== Chlorocebus sabaeus Kynurenine aminotransferase 3 (KYAT3) ==

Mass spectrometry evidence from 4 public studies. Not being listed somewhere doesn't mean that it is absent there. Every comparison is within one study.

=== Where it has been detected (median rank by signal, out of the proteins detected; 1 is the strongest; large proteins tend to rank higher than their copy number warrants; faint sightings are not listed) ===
• Vero E6 cells (Chlorocebus sabaeus with Severe acute respiratory syndrome coronavirus 2)  no. 1200 of 5300 (2 studies, 980 to 1400)
• Vero E6 cells  no. 1400 of 5100 (2 studies, 1300 to 1600)
• COS-7 cells  no. 1900 of 7900 (1 study)